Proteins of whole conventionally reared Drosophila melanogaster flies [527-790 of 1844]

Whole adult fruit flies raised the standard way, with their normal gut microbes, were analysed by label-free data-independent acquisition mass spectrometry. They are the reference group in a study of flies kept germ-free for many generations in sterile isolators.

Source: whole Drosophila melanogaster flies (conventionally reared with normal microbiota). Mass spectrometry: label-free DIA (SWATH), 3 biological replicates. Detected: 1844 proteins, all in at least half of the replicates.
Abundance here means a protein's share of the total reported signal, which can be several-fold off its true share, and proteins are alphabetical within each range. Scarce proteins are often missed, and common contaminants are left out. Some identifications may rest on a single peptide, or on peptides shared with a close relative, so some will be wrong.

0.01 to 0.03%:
ACB domain-containing protein (Acbp5); Acyl-coenzyme A oxidase 1 (Acox1); Accessory gland protein Acp62F (Acp62F); Adenylosuccinate lyase (AdSL); Adenylosuccinate synthetase (Adss); 1,4-alpha-glucan branching enzyme (AGBE); PlsC domain-containing protein (Agpat3); Adenosylhomocysteinase (Ahcy); Aldedh domain-containing protein (Aldh7A1); Alpha-soluble NSF attachment protein (alphaSnap); Alpha-amylase A (Amy-p); Lipase domain-containing protein (anon-SAGE:Wang-122); Aldo_ket_red domain-containing protein (anon-WO0172774.89); Carboxypeptidase (anon-WO02059370.13); Aldehyde oxidase 1 (AOX1); FAD-binding PCMH-type domain-containing protein (AOX3); Electrogenic aspartate/glutamate antiporter Aralar, mitochondrial (Aralar); Argininosuccinate lyase, isoform B (Argl); ADP-ribosylation factor-like protein 8 (Arl8); Phosrestin-2 (Arr1); Protein kinase domain-containing protein (Ask1); TPR_REGION domain-containing protein (Asph); Asperous, isoform A (aspr); Atlastin (atl); ATP synthase subunit e, mitochondrial (ATPsynE).
Bacchus (Bacc); Barrier-to-autointegration factor (baf); ATP synthase F1 subunit epsilon (BcDNA:RE33866); Uncharacterized protein, isoform O (BcDNA:RH27395); Protein borderless (bdl); UPAR/Ly6 domain-containing protein bero (bero); Calcium/calmodulin-dependent protein kinase type II alpha chain (CaMKII); CAP, isoform X (CAP); Adenylyl cyclase-associated protein (capt); T-complex protein 1 subunit alpha (CCT1); T-complex protein 1 subunit eta (CCT7); CCT-theta (CCT8); Cdc42 homolog (Cdc42); Methylthioribose-1-phosphate isomerase (CG11334); CHK domain-containing protein (CG13657); Uncharacterized protein (CG17022); Uncharacterized protein, isoform C (CG33291); Uncharacterized protein, isoform E (CG42286); UPAR/Ly6 domain-containing protein CG9338 (CG9338); Uncharacterized protein, isoform B (CG9480); Clathrin heavy chain (Chc); Filamin-A (cher); Ciboulot, isoform A (cib); CDGSH iron-sulfur domain protein (Cisd); Chloride intracellular channel Clic (Clic).
Restin homolog (CLIP-190); Vesicle-fusing ATPase 1 (comt/Nsf2); Cytochrome c oxidase subunit 5B, isoform A (COX5B); Cuticular protein 49Ab (Cpr49Ab); Cuticular protein 65Au, isoform A (Cpr65Au); GEO08256p1 (CT27394); CHK domain-containing protein (CT33083); RH39096p (CtsK2); Cytochrome P450 4e2 (Cyp4e2); Cytochrome P450 6g1 (Cyp6g1); Cystatin-like protein (Cys); Cytochrome b5 (Cyt-b5); Dynein heavy chain, cytoplasmic (Dhc64C); Dihydropteridine reductase (Dhpr); Dehydrogenase/reductase 4 (Dhrs4); Protein dj-1beta (dj-1beta); CHK domain-containing protein (Dmel\CG10562); SCP2 domain-containing protein (Dmel\CG11151); FGGY carbohydrate kinase domain-containing protein (Dmel\CG11594); Uncharacterized protein, isoform C (Dmel\CG11857); RE01652p (Dmel\CG12171); GEO09659p1 (Dmel\CG13220); CG14292-PA (Dmel\CG14292); Glyoxalase domain-containing protein 4 (Dmel\CG1532); Elongation of very long chain fatty acids protein (Dmel\CG16904).
GEO08953p1 (Dmel\CG17472); propanoyl-CoA C-acyltransferase (Dmel\CG17597); GH14494p (Dmel\CG17919); CRAL_TRIO_N domain-containing protein (Dmel\CG1902); Mitochondrial 2-oxoglutarate/malate carrier protein (Dmel\CG1907); Aminopeptidase (Dmel\CG31198); Cystatin domain-containing protein (Dmel\CG31313); Uridine phosphorylase (Dmel\CG3788); Uncharacterized protein (Dmel\CG43788); Enoyl-CoA delta isomerase 1, mitochondrial (Dmel\CG4592); Lipase domain-containing protein (Dmel\CG5162); SCP2 domain-containing protein (Dmel\CG5590); FAA_hydrolase domain-containing protein (Dmel\CG6028); Luciferin 4-monooxygenase (Dmel\CG6178); Protein quiver (Dmel\CG6329); Aminomethyltransferase (Dmel\CG6415); MFS domain-containing protein (Dmel\CG6484); M20_dimer domain-containing protein (Dmel\CG6733); Amidase domain-containing protein (Dmel\CG7910); Uncharacterized protein, isoform B (Dmel\CG9029); RH02475p (Dmel\CG9394); Dynein, axonemal, heavy chain 3, isoform D (Dnah3); Dodeca-satellite-binding protein 1, isoform A (Dp1); Transmembrane emp24 domain-containing protein eca (eca); Entomoglyceroporin 4, isoform F (Eglp4).
Eukaryotic translation initiation factor 2 subunit 1 (eIF2alpha); Eukaryotic translation initiation factor 3 subunit G-1 (eIF3g1); Eukaryotic translation initiation factor 3 subunit J (eIF3j); Endophilin-A (EndoA); Coatomer subunit epsilon (epsilonCOP); L-type lectin-like domain-containing protein (ergic53); Electron transfer flavoprotein-ubiquinone oxidoreductase (Etf-QO); Fasciclin-1 (Fas1); 3-oxoacyl-[acyl-carrier-protein] reductase (FASN2); 3-oxoacyl-[acyl-carrier-protein] reductase (FASN3); Failed axon connections (fax); Fructose-bisphosphatase (fbp); Adrenodoxin-like protein 2, mitochondrial (Fdx2); Ferritin (Fer1HCH); FI19014p1 (Fim); FK506-binding protein 59 (Fkbp59); RE45833p (Fundc1); Glutamate decarboxylase (Gad1); UDP-glucose 4-epimerase (Gale); Guanine nucleotide-binding protein subunit gamma-1 (Ggamma1); Putative hydroxypyruvate isomerase (Gip); Glyoxalase I (Glo1); Glutactin (Glt); FI01423p (GstE3); Glutathione S transferase O3 (GstO3).
Phosphotransferase (Hex-A); Histone H1 (His1); Adipocyte plasma membrane-associated protein Hemomucin (Hmu); Hsc70Cb, isoform G (Hsc70Cb); Heat shock protein 27 (Hsp27); Protein hu-li tai shao (hts); Chitinase-like protein Idgf4 (Idgf4); Igloo, isoform A (igl); Inositol-3-phosphate synthase (Inos); GH20621p (Jhbp13); Kazachoc, isoform G (kcc); JmjC domain-containing histone demethylation protein 1 (Kdm2); KASH domain-containing protein (klar); Kinesin motor domain-containing protein (Klp3A); Klaroid protein (koi); Karst, isoform E (kst); Lamin-C (LamC); Phosphatidylinositol-binding clathrin assembly protein LAP (lap); L-lactate dehydrogenase (Ldh); Short-chain dehydrogenase/reductase 3 (Ldsdh1); C-type lectin domain-containing protein (lectin-30A); Mitochondrial proton/calcium exchanger protein (Letm1); Alpha-mannosidase (LManV); Larval serum protein 2 (Lsp2); Aamy domain-containing protein (Mal-B2).
205 kDa microtubule-associated protein (Map205); GM14617p (Mccc1); Enoyl-[acyl-carrier-protein] reductase, mitochondrial (Mecr); [F-actin]-monooxygenase Mical (Mical); AT14585p (mil); Multiple inositol polyphosphate phosphatase 1 (Mipp1); Dual specificity protein phosphatase (MKP-like); Moesin/ezrin/radixin homolog 1 (Moe); NADH-ubiquinone oxidoreductase chain 3 (mt:ND3); S-methyl-5'-thioadenosine phosphorylase (Mtap); Nascent polypeptide-associated complex subunit alpha (Nacalpha); GEO11417p1 (ND-AGGG); Complex I-B14 (ND-B14); NADH dehydrogenase [ubiquinone] 1 subunit C2 (ND-B14.5B); NADH dehydrogenase [ubiquinone] 1 beta subcomplex subunit 9 (ND-B22); Complex I-MWFE (ND-MWFE); Nidogen (Ndg); GEO10306p1 (NEST:bs26d12); Neither inactivation nor afterpotential protein C (ninaC); Protein NipSnap (Nipsnap); Nuclear migration protein nudC (nudC); IP02289p (Obp56f); General odorant-binding protein 99a (Obp99a); General odorant-binding protein 99b (Obp99b); Innexin inx1 (ogre).
Osiris 10a (Osi10a); Dolichyl-diphosphooligosaccharide--protein glycosyltransferase 48 kDa subunit (Ost48); Dolichyl-diphosphooligosaccharide--protein glycosyltransferase subunit 2 (OstDelta); Non-specific serine/threonine protein kinase (par-1); GH23568p (parvin); Luciferin 4-monooxygenase (pdgy); Pyridoxal kinase (Pdxk); LP12095p (Pebp1); ethanolamine-phosphate cytidylyltransferase (Pect); Leukotriene A(4) hydrolase (pepCG10602); Phosphoenolpyruvate carboxykinase [GTP] (Pepck1); Phosphoribosylformylglycinamidine synthase (Pfas); Prohibitin 1 (Phb1); cAMP-dependent protein kinase type II regulatory subunit (Pka-R2); Protein purity of essence (poe); GH26960p (Porin2); Serine/threonine-protein phosphatase PP2A 65 kDa regulatory subunit (Pp2A-29B); Serine/threonine-protein phosphatase (PpD5); Papilin (Ppn); Phenoloxidase 2 (PPO2); Proteasome subunit alpha type-6 (Prosalpha1); Proteasome subunit alpha type-7-1 (Prosalpha4); Proteasome subunit alpha type-5 (Prosalpha5); Proteasome subunit beta (Prosbeta1); Proteasome subunit beta (Prosbeta4).
Proteasome subunit beta type-4 (Prosbeta7); Ribose-phosphate diphosphokinase (Prps); MICOS complex subunit MIC13 homolog QIL1 (QIL1); Ras-related protein Rab-2 (Rab2); Rab32, isoform B (Rab32); Rhea, isoform B (rhea); Large ribosomal subunit protein uL16 (RpL10); Large ribosomal subunit protein eL15 (RpL15); Large ribosomal subunit protein eL18 (RpL18); Ribosomal_L23eN domain-containing protein (RpL23A); KOW domain-containing protein (RpL26); Large ribosomal subunit protein uL15 (RpL27A); Large ribosomal subunit protein uL3 (RpL3); Large ribosomal subunit protein eL38 (RpL38); 26S proteasome non-ATPase regulatory subunit 13 (Rpn9); Small ribosomal subunit protein eS10B (RpS10b); Small ribosomal subunit protein uS13 (RpS18); Small ribosomal subunit protein uS5 (RpS2); Small ribosomal subunit protein uS10 (RpS20); Small ribosomal subunit protein eS21 (RpS21); Small ribosomal subunit protein uS14 (RpS29); Small ribosomal subunit protein uS7A (RpS5a); 26S proteasome regulatory subunit 7 (Rpt1); 26S proteasome regulatory subunit 8 (Rpt6); FI21236p1 (rump).
Pleckstrin homology domain-containing family F member 1 homolog (rush); Synapse-associated protein of 47 kDa (Sap47); Sacchrp_dh_NADP domain-containing protein (Sccpdh2); Succinyl-CoA:3-ketoacid-coenzyme A transferase, mitochondrial (Scot); O-phosphoseryl-tRNA(Sec) selenium transferase (SecS); Kazal-like domain-containing protein (Sfp33A3); Sideroflexin-2 (Sfxn2); Fatty acyl-CoA reductase (Sgp); Dynamin (shi); Charged multivesicular body protein 4 (shrb); Protein kinase domain-containing protein (Slik); PABS domain-containing protein (Sms); SET domain-containing protein (SmydA-9); Peptidase S1 domain-containing protein (SP191); Sphingosine-1-phosphate lyase (Sply); Syncrip, isoform Q (Syp); Beta-alanyl-dopamine/carcinine hydrolase (t); Signal sequence receptor subunit delta (Tapdelta); AT01533p (Tmem214); Protein Turandot C (TotC); Troponin C, isoform 3 (TpnC73F); Tripeptidyl-peptidase 2 (TppII); Trehalose transporter 1 (Tret1); Component 3 of promoter of RISC (trsn); Ubiquitin carboxyl-terminal hydrolase (Uch).
UDP-glucuronosyltransferase (Ugt49B1); Protein unzipped (uzip); FI07211p (vir-1); Vacuolar protein sorting-associated protein 35 (Vps35); Widerborst, isoform H (wdb); Protein windpipe (wdp); PDZ domain-containing protein (Zasp67); Peptidylprolyl isomerase (zda); Myosin heavy chain, non-muscle (zip).

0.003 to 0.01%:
T-complex protein 1 subunit gamma (CCT3); CYTOSOL_AP domain-containing protein (grsm); Complex I-15 kDa (ND-15); Nipped-B protein (Nipped-B); RNA-binding protein squid (sqd).